PLXNB2 Plexin B2 in Canis lupus [F1P9S5]

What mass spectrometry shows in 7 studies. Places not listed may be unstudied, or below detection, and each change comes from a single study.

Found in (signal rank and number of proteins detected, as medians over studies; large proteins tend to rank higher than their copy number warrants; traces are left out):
mammary tumor	rank 540 of 2000 (1 study)
cerebrospinal fluid	rank 380 of 1000 (1 study)
MDCK cells (Canis lupus familiaris with Influenza A virus)	rank 840 of 1300 (1 study)
SI-6 cells (Canis lupus familiaris with Influenza A virus)	rank 860 of 1300 (1 study)
endothelial colony-forming cells	rank 3800 of 7200 (1 study)

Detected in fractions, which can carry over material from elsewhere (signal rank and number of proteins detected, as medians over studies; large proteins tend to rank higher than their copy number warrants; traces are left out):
cerebrospinal fluid, SEC fraction 5	rank 230 of 1200 (1 study)
MDCK cells, extracellular vesicles	rank 180 of 780 (1 study)
dog uterine stromal cells, extracellular vesicles	rank 380 of 2200 (1 study)

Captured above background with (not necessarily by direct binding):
claudin 12 pull-down vs GFP alone [anti-GFP pull-downs from MDCK-C7 cells expressing tagged human claudins or GFP]: 2.3x (n=4)

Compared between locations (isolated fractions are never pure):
SEC fraction 3 vs SEC fraction 5 [pooled cerebrospinal fluid from dogs]: 3.9x lower (n=3)